**Human cytomegalovirus DNA helicase/primase complex-associated protein (UL102)**

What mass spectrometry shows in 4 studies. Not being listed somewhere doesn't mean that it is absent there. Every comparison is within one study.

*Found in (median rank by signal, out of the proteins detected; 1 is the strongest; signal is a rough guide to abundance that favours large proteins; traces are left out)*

HFFF2 cells (Homo sapiens with Human betaherpesvirus 5) — #1800 of 6800 (1 study)
HFFF-TERT fibroblasts (Homo sapiens with Human betaherpesvirus 5) — #3100 of 7000 (2 studies, 2600 to 3600)
fibroblasts (Homo sapiens with human cytomegalovirus) — #3300 of 6600 (1 study)
fibroblasts (Homo sapiens with Human betaherpesvirus 5) — #3600 of 6900 (1 study)